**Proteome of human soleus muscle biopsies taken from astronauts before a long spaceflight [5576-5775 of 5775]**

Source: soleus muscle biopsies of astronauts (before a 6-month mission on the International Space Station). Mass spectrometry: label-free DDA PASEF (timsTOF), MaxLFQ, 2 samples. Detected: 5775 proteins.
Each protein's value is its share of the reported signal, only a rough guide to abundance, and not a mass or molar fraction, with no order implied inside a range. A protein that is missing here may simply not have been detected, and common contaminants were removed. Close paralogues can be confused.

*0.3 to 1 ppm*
Gene,Protein
ABCD3,ATP-binding cassette sub-family D member 3
ACAT2,"Acetyl-CoA acetyltransferase, cytosolic"
ACOT7,Cytosolic acyl coenzyme A thioester hydrolase
ADAMTS2,A disintegrin and metalloproteinase with thrombospondin motifs 2
AMZ2,Archaemetzincin-2
ANKS1A,Ankyrin repeat and SAM domain-containing protein 1A
AP3S1,AP-3 complex subunit sigma-1
APPL2,DCC-interacting protein 13-beta
ARHGAP29,Rho GTPase-activating protein 29
ARHGAP31,Rho GTPase-activating protein 31
ARL3,ADP-ribosylation factor-like protein 3
ARPC3,Actin-related protein 2/3 complex subunit 3
ASAP2,"Arf-GAP with SH3 domain, ANK repeat and PH domain-containing protein 2"
ASS1,Argininosuccinate synthase
ATOX1,Copper transport protein ATOX1
ATP13A1,Endoplasmic reticulum transmembrane helix translocase
ATP6V0D1,V-type proton ATPase subunit d 1
ATP8A1,Phospholipid-transporting ATPase IA
AUP1,Lipid droplet-regulating VLDL assembly factor AUP1
BAX,Apoptosis regulator BAX
BTAF1,TATA-binding protein-associated factor 172
BYSL,Bystin
C5,Complement C5
CAMLG,Guided entry of tail-anchored proteins factor CAMLG
CASP3,Caspase-3
CASP4,Caspase-4
CD248,Endosialin
CD99L2,CD99 antigen-like protein 2
CHD2,Chromodomain-helicase-DNA-binding protein 2
CHMP3,Charged multivesicular body protein 3
CHST7,Carbohydrate sulfotransferase 7
CLIC2,Chloride intracellular channel protein 2
CLTA,Clathrin light chain A
CMTR1,Cap-specific mRNA (nucleoside-2'-O-)-methyltransferase 1
CNN1,Calponin-1
COMP,Cartilage oligomeric matrix protein
CRK,Adapter molecule crk
CRTAP,Cartilage-associated protein
CSPG4,Chondroitin sulfate proteoglycan 4
CST3,Cystatin-C
CTCF,Transcriptional repressor CTCF
CTSZ,Cathepsin Z
DDR2,Discoidin domain-containing receptor 2
DDX42,ATP-dependent RNA helicase DDX42
DICER1,Endoribonuclease Dicer
DIS3,Exosome complex exonuclease RRP44
DNAJC3,DnaJ homolog subfamily C member 3
DPH5,Diphthine methyl ester synthase
EIF2D,Eukaryotic translation initiation factor 2D
EIPR1,EARP and GARP complex-interacting protein 1
ENOSF1,Mitochondrial enolase superfamily member 1
EXOSC5,Exosome complex component RRP46
FAM241A,Uncharacterized protein FAM241A
FBXO7,F-box only protein 7
FERMT3,Fermitin family homolog 3
FHIP2A,FHF complex subunit HOOK interacting protein 2A
FILIP1,Filamin-A-interacting protein 1
FLYWCH2,FLYWCH family member 2
FNBP4,Formin-binding protein 4
FOXO3,Forkhead box protein O3
FUS,RNA-binding protein FUS
G6PD,Glucose-6-phosphate 1-dehydrogenase
GALM,Galactose mutarotase
GEMIN4,Gem-associated protein 4
GJA1,Gap junction alpha-1 protein
GLS,"Glutaminase kidney isoform, mitochondrial"
GMEB1,Glucocorticoid modulatory element-binding protein 1
GMPPA,Mannose-1-phosphate guanylyltransferase regulatory subunit alpha
GOLPH3,Golgi phosphoprotein 3
GPX7,Glutathione peroxidase 7
GTPBP10,GTP-binding protein 10
GUSB,Beta-glucuronidase
HACD2,Very-long-chain (3R)-3-hydroxyacyl-CoA dehydratase 2
HACD3,Very-long-chain (3R)-3-hydroxyacyl-CoA dehydratase 3
HAT1,Histone acetyltransferase type B catalytic subunit
HPS3,BLOC-2 complex member HPS3
HSD17B11,Estradiol 17-beta-dehydrogenase 11
HSF1,Heat shock factor protein 1
HYOU1,Hypoxia up-regulated protein 1
ILKAP,Integrin-linked kinase-associated serine/threonine phosphatase 2C
ITGA5,Integrin alpha-5
KANK3,KN motif and ankyrin repeat domain-containing protein 3
KCTD18,BTB/POZ domain-containing protein KCTD18
KHNYN,Protein KHNYN
KIF20A,Kinesin-like protein KIF20A
KLHL21,Kelch-like protein 21
LARP4,La-related protein 4
LARS2,"Leucine--tRNA ligase, mitochondrial"
LPA,Apolipoprotein(a)
LRRC41,Leucine-rich repeat-containing protein 41
LRRC59,Leucine-rich repeat-containing protein 59
LTBP1,Latent-transforming growth factor beta-binding protein 1
LXN,Latexin
MACROH2A2,Core histone macro-H2A.2
MANF,Mesencephalic astrocyte-derived neurotrophic factor
MAP4K4,Mitogen-activated protein kinase kinase kinase kinase 4
MAST2,Microtubule-associated serine/threonine-protein kinase 2
MEMO1,Protein MEMO1
METAP1,Methionine aminopeptidase 1
MGME1,Mitochondrial genome maintenance exonuclease 1
MNDA,Myeloid cell nuclear differentiation antigen
MRPS35,Small ribosomal subunit protein mS35
MTCH1,Mitochondrial carrier homolog 1
NAA35,"N-alpha-acetyltransferase 35, NatC auxiliary subunit"
NOTCH3,Neurogenic locus notch homolog protein 3
NUDT5,ADP-sugar pyrophosphatase
NUP62,Nuclear pore glycoprotein p62
OGN,Mimecan
OLAH,"S-acyl fatty acid synthase thioesterase, medium chain"
OSBPL10,Oxysterol-binding protein-related protein 10
PAXBP1,PAX3- and PAX7-binding protein 1
PEA15,Astrocytic phosphoprotein PEA-15
PEX14,Peroxisomal membrane protein PEX14
PIK3R2,Phosphatidylinositol 3-kinase regulatory subunit beta
POLDIP3,Polymerase delta-interacting protein 3
POLR1G,DNA-directed RNA polymerase I subunit RPA34
POSTN,Periostin
PPP1R10,Serine/threonine-protein phosphatase 1 regulatory subunit 10
PRCP,Lysosomal Pro-X carboxypeptidase
PRKACB,cAMP-dependent protein kinase catalytic subunit beta
PSAT1,Phosphoserine aminotransferase
PSME3,Proteasome activator complex subunit 3
PSPH,Phosphoserine phosphatase
PTPRS,Receptor-type tyrosine-protein phosphatase S
PTX3,Pentraxin-related protein PTX3
QTRT2,Queuine tRNA-ribosyltransferase accessory subunit 2
RAB32,Ras-related protein Rab-32
RAB9A,Ras-related protein Rab-9A
RACGAP1,Rac GTPase-activating protein 1
RALGAPA2,Ral GTPase-activating protein subunit alpha-2
RB1,Retinoblastoma-associated protein
RDH11,Retinol dehydrogenase 11
RELB,Transcription factor RelB
RNF10,E3 ubiquitin-protein ligase RNF10
RNF146,E3 ubiquitin-protein ligase RNF146
RPL3,Large ribosomal subunit protein uL3
RPS6KA4,Ribosomal protein S6 kinase alpha-4
RRS1,Ribosome biogenesis regulatory protein homolog
RWDD4,RWD domain-containing protein 4
SAMD4A,Protein Smaug homolog 1
SEC24A,Protein transport protein Sec24A
SEC24B,Protein transport protein Sec24B
SERPINF2,Alpha-2-antiplasmin
SETX,Probable helicase senataxin
SLC12A9,Solute carrier family 12 member 9
SLC41A3,Solute carrier family 41 member 3
SMARCA2,SWI/SNF-related matrix-associated actin-dependent regulator of chromatin subfamily A member 2
SNRPB2,U2 small nuclear ribonucleoprotein B''
SPG11,Spatacsin
SPG21,Maspardin
STAB1,Stabilin-1
STT3A,Dolichyl-diphosphooligosaccharide--protein glycosyltransferase subunit STT3A
SUPT7L,STAGA complex 65 subunit gamma
SYDE1,Rho GTPase-activating protein SYDE1
TDRD3,Tudor domain-containing protein 3
TMEM263,Transmembrane protein 263
TOR1B,Torsin-1B
TPMT,Thiopurine S-methyltransferase
TRIM3,Tripartite motif-containing protein 3
TTC1,Tetratricopeptide repeat protein 1
TUBG1/TUBG2,Tubulin gamma-1 chain
TUBGCP4,Gamma-tubulin complex component 4
TXNDC15,Thioredoxin domain-containing protein 15
UPRT,Uracil phosphoribosyltransferase homolog
UTP15,U3 small nucleolar RNA-associated protein 15 homolog
VHL,von Hippel-Lindau disease tumor suppressor
VPS37A,Vacuolar protein sorting-associated protein 37A
ZC3H15,Zinc finger CCCH domain-containing protein 15
ZFAND6,AN1-type zinc finger protein 6
ZHX2,Zinc fingers and homeoboxes protein 2
ZNF148,Zinc finger protein 148
ZNF512,Zinc finger protein 512

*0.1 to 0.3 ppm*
Gene,Protein name
AFG2A,ATPase family gene 2 protein homolog A
CDC5L,Cell division cycle 5-like protein
CDK2,Cyclin-dependent kinase 2
CILP2,Cartilage intermediate layer protein 2
DNAJB11,DnaJ homolog subfamily B member 11
ELN,Elastin
EPS15,Epidermal growth factor receptor substrate 15
ERI3,ERI1 exoribonuclease 3
GNPNAT1,Glucosamine 6-phosphate N-acetyltransferase
IGFBP6,Insulin-like growth factor-binding protein 6
KIAA1217,Sickle tail protein homolog
LGMN,Legumain
MGA,MAX gene-associated protein
MGAT1,"Alpha-1,3-mannosyl-glycoprotein 2-beta-N-acetylglucosaminyltransferase"
MSRA,Mitochondrial peptide methionine sulfoxide reductase
NELFCD,Negative elongation factor C/D
NTPCR,Cancer-related nucleoside-triphosphatase
PALS2,Protein PALS2
PAPSS2,Bifunctional 3'-phosphoadenosine 5'-phosphosulfate synthase 2
RABGAP1L,Rab GTPase-activating protein 1-like
RINT1,RAD50-interacting protein 1
SCAF4,SR-related and CTD-associated factor 4
SNRPA,U1 small nuclear ribonucleoprotein A
SPART,Spartin
TRAPPC12,Trafficking protein particle complex subunit 12
UBR7,Putative E3 ubiquitin-protein ligase UBR7
UTP3,Something about silencing protein 10

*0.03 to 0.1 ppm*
Gene,Protein name
UFSP2,Ufm1-specific protease 2